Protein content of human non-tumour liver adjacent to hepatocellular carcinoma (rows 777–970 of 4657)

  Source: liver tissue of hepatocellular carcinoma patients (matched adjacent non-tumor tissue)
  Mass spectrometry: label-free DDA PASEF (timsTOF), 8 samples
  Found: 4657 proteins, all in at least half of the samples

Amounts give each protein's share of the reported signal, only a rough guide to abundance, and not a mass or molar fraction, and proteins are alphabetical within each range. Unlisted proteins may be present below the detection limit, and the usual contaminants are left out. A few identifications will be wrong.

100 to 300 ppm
  A1CF – APOBEC1 complementation factor
  ABHD10 – Palmitoyl-protein thioesterase ABHD10, mitochondrial
  ACACA – Acetyl-CoA carboxylase 1
  ACACB – Acetyl-CoA carboxylase 2
  ACLY – ATP-citrate synthase
  ACOT13 – Acyl-coenzyme A thioesterase 13
  ACSM3 – Acyl-coenzyme A synthetase ACSM3, mitochondrial
  ADHFE1 – Hydroxyacid-oxoacid transhydrogenase, mitochondrial
  ADI1 – Acireductone dioxygenase
  AFG3L2 – Mitochondrial inner membrane m-AAA protease component AFG3L2
  AFMID – Kynurenine formamidase
  AGXT2 – Alanine--glyoxylate aminotransferase 2, mitochondrial
  AMBP – Protein AMBP
  ANP32A – Acidic leucine-rich nuclear phosphoprotein 32 family member A
  ANXA11 – Annexin A11
  AP2A1 – AP-2 complex subunit alpha-1
  APEX1 – DNA repair nuclease/redox regulator APEX1
  APRT – Adenine phosphoribosyltransferase
  ARF1 – ADP-ribosylation factor 1
  ARF6 – ADP-ribosylation factor 6
  ARPC4 – Actin-related protein 2/3 complex subunit 4
  ATP5ME – ATP synthase F(0) complex subunit e, mitochondrial
  ATP6V0A2 – V-type proton ATPase 116 kDa subunit a 2
  BDH2 – Dehydrogenase/reductase SDR family member 6
  BPNT1 – 3'(2'),5'-bisphosphate nucleotidase 1
  CASK – Peripheral plasma membrane protein CASK
  CBR4 – 3-oxoacyl-[acyl-carrier-protein] reductase
  CCDC47 – PAT complex subunit CCDC47
  CCT6A – T-complex protein 1 subunit zeta
  CHDH – Choline dehydrogenase, mitochondrial
  CISD1 – CDGSH iron-sulfur domain-containing protein 1
  CLIC4 – Chloride intracellular channel protein 4
  CLU – Clusterin
  CORO1A – Coronin-1A
  CORO1B – Coronin-1B
  COX5A – Cytochrome c oxidase subunit 5A, mitochondrial
  CPOX – Oxygen-dependent coproporphyrinogen-III oxidase, mitochondrial
  CPPED1 – Serine/threonine-protein phosphatase CPPED1
  CSE1L – Exportin-2
  CTSZ – Cathepsin Z
  CYB5R1 – NADH-cytochrome b5 reductase 1
  CYCS – Cytochrome c
  CYP8B1 – 7-alpha-hydroxycholest-4-en-3-one 12-alpha-hydroxylase
  DCTN1 – Dynactin subunit 1
  DDX1 – ATP-dependent RNA helicase DDX1
  DECR2 – Peroxisomal 2,4-dienoyl-CoA reductase [(3E)-enoyl-CoA-producing]
  DHCR7 – 7-dehydrocholesterol reductase
  DHRS4 – Dehydrogenase/reductase SDR family member 4
  DIAPH1 – Protein diaphanous homolog 1
  DSP – Desmoplakin
  ECHDC1 – Ethylmalonyl-CoA decarboxylase
  EEF1B2 – Elongation factor 1-beta
  EIF2S3 – Eukaryotic translation initiation factor 2 subunit 3
  EIF3L – Eukaryotic translation initiation factor 3 subunit L
  EIF4G1 – Eukaryotic translation initiation factor 4 gamma 1
  EMILIN1 – EMILIN-1
  ETHE1 – Persulfide dioxygenase ETHE1, mitochondrial
  FAM114A1 – Protein NOXP20
  FAM162A – Protein FAM162A
  FBLN1 – Fibulin-1
  FDPS – Farnesyl pyrophosphate synthase
  FDXR – NADPH:adrenodoxin oxidoreductase, mitochondrial
  FHL1 – Four and a half LIM domains protein 1
  FKBP1A – Peptidyl-prolyl cis-trans isomerase FKBP1A
  FKBP3 – Peptidyl-prolyl cis-trans isomerase FKBP3
  FKBP4 – Peptidyl-prolyl cis-trans isomerase FKBP4
  FLOT1 – Flotillin-1
  FSCN1 – Fascin
  GBP1 – Guanylate-binding protein 1
  GCSH – Glycine cleavage system H protein, mitochondrial
  GFUS – GDP-L-fucose synthase
  GGH – Gamma-glutamyl hydrolase
  GLB1 – Beta-galactosidase
  GLOD4 – Glyoxalase domain-containing protein 4
  GSS – Glutathione synthetase
  GSTZ1 – Maleylacetoacetate isomerase
  HDHD3 – Haloacid dehalogenase-like hydrolase domain-containing protein 3
  HEXB – Beta-hexosaminidase subunit beta
  HINT2 – Adenosine 5'-monophosphoramidase HINT2
  HLA-C – HLA class I histocompatibility antigen, C alpha chain
  HLA-DRA – HLA class II histocompatibility antigen, DR alpha chain
  HLA-DRB1 – HLA class II histocompatibility antigen, DRB1 beta chain
  HNRNPD – Heterogeneous nuclear ribonucleoprotein D0
  HNRNPR – Heterogeneous nuclear ribonucleoprotein R
  HSD17B8 – (3R)-3-hydroxyacyl-CoA dehydrogenase
  IGF2R – Cation-independent mannose-6-phosphate receptor
  IGHG3 – Immunoglobulin heavy constant gamma 3
  IPO5 – Importin-5
  ITIH2 – Inter-alpha-trypsin inhibitor heavy chain H2
  ITPR2 – Inositol 1,4,5-trisphosphate-gated calcium channel ITPR2
  JUP – Junction plakoglobin
  KHSRP – Far upstream element-binding protein 2
  KNG1 – Kininogen-1
  LACTB – Serine beta-lactamase-like protein LACTB, mitochondrial
  LACTB2 – Endoribonuclease LACTB2
  LPP – Lipoma-preferred partner
  LRRC8A – Volume-regulated anion channel subunit LRRC8A
  LUM – Lumican
  MAT2B – Methionine adenosyltransferase 2 subunit beta
  MIA3 – Transport and Golgi organization protein 1 homolog
  MLYCD – Malonyl-CoA decarboxylase, mitochondrial
  MMAB – Corrinoid adenosyltransferase MMAB
  MPO – Myeloperoxidase
  MRC1 – Macrophage mannose receptor 1
  MYL12A – Myosin regulatory light chain 12A
  MYLK – Myosin light chain kinase, smooth muscle
  MYO1C – Unconventional myosin-Ic
  NAGK – N-acetyl-D-glucosamine kinase
  NANS – N-acetylneuraminate-9-phosphate synthase
  NARS1 – Asparagine--tRNA ligase, cytoplasmic
  NAXE – NAD(P)H-hydrate epimerase
  NDUFA9 – NADH dehydrogenase [ubiquinone] 1 alpha subcomplex subunit 9, mitochondrial
  NDUFS2 – NADH dehydrogenase [ubiquinone] iron-sulfur protein 2, mitochondrial
  NDUFS3 – NADH dehydrogenase [ubiquinone] iron-sulfur protein 3, mitochondrial
  NDUFV2 – NADH dehydrogenase [ubiquinone] flavoprotein 2, mitochondrial
  NHERF1 – Na(+)/H(+) exchange regulatory cofactor NHE-RF1
  NIT1 – Deaminated glutathione amidase
  NME1 – Nucleoside diphosphate kinase A
  NOMO2 – BOS complex subunit NOMO2
  NSUN6 – tRNA (cytosine(72)-C(5))-methyltransferase NSUN6
  OGDHL – 2-oxoglutarate dehydrogenase-like, mitochondrial
  OLA1 – Obg-like ATPase 1
  PAPSS2 – Bifunctional 3'-phosphoadenosine 5'-phosphosulfate synthase 2
  PCBP2 – Poly(rC)-binding protein 2
  PCYT2 – Ethanolamine-phosphate cytidylyltransferase
  PDHA1 – Pyruvate dehydrogenase E1 component subunit alpha, somatic form, mitochondrial
  PEPD – Xaa-Pro dipeptidase
  PRKAA1 – 5'-AMP-activated protein kinase catalytic subunit alpha-1
  PRPS1 – Ribose-phosphate pyrophosphokinase 1
  PSMA4 – Proteasome subunit alpha type-4
  PSMB4 – Proteasome subunit beta type-4
  PSMB8 – Proteasome subunit beta type-8
  PSMC2 – 26S proteasome regulatory subunit 7
  PSMC3 – 26S proteasome regulatory subunit 6A
  PSMC4 – 26S proteasome regulatory subunit 6B
  PSMC5 – 26S proteasome regulatory subunit 8
  PSMC6 – 26S proteasome regulatory subunit 10B
  PSMD11 – 26S proteasome non-ATPase regulatory subunit 11
  PSMD13 – 26S proteasome non-ATPase regulatory subunit 13
  PSMD6 – 26S proteasome non-ATPase regulatory subunit 6
  RAB5C – Ras-related protein Rab-5C
  RDH11 – Retinol dehydrogenase 11
  REEP5 – Receptor expression-enhancing protein 5
  REEP6 – Receptor expression-enhancing protein 6
  RPIA – Ribose-5-phosphate isomerase
  RPL11 – Large ribosomal subunit protein uL5
  RPL17 – Large ribosomal subunit protein uL22
  RPL23A – Large ribosomal subunit protein uL23
  RPL32 – Large ribosomal subunit protein eL32
  RPL9 – Large ribosomal subunit protein uL6
  RPS10 – Small ribosomal subunit protein eS10
  RPS14 – Small ribosomal subunit protein uS11
  RPS20 – Small ribosomal subunit protein uS10
  RPS6 – Small ribosomal subunit protein eS6
  RPS7 – Small ribosomal subunit protein eS7
  SCARB2 – Lysosome membrane protein 2
  SCLY – Selenocysteine lyase
  SEC13 – Protein SEC13 homolog
  SEC24C – Protein transport protein Sec24C
  SEPTIN11 – Septin-11
  SEPTIN2 – Septin-2
  SERPINB6 – Serpin B6
  SET – Protein SET
  SLC25A15 – Mitochondrial ornithine transporter 1
  SNX2 – Sorting nexin-2
  SPRYD4 – SPRY domain-containing protein 4
  SPTA1 – Spectrin alpha chain, erythrocytic 1
  SPTBN2 – Spectrin beta chain, non-erythrocytic 2
  SRPRB – Signal recognition particle receptor subunit beta
  SSR4 – Translocon-associated protein subunit delta
  STAT3 – Signal transducer and activator of transcription 3
  STEAP3 – Metalloreductase STEAP3
  STOML2 – Stomatin-like protein 2, mitochondrial
  TBCA – Tubulin-specific chaperone A
  TFG – Protein TFG
  TMED7 – Transmembrane emp24 domain-containing protein 7
  TMEM63A – Mechanosensitive cation channel TMEM63A
  TMPRSS6 – Transmembrane protease serine 6
  TNC – Tenascin
  TNKS1BP1 – 182 kDa tankyrase-1-binding protein
  TNS1 – Tensin-1
  TPM1 – Tropomyosin alpha-1 chain
  TPMT – Thiopurine S-methyltransferase
  TPR – Nucleoprotein TPR
  TRIM25 – E3 ubiquitin/ISG15 ligase TRIM25
  TTR – Transthyretin
  TUBA1C – Tubulin alpha-1C chain
  TXNDC17 – Thioredoxin domain-containing protein 17
  UBE2N – Ubiquitin-conjugating enzyme E2 N
  UBR4 – E3 ubiquitin-protein ligase UBR4
  UQCRB – Cytochrome b-c1 complex subunit 7
  USP5 – Ubiquitin carboxyl-terminal hydrolase 5
  YBX1 – Y-box-binding protein 1
  YWHAG – 14-3-3 protein gamma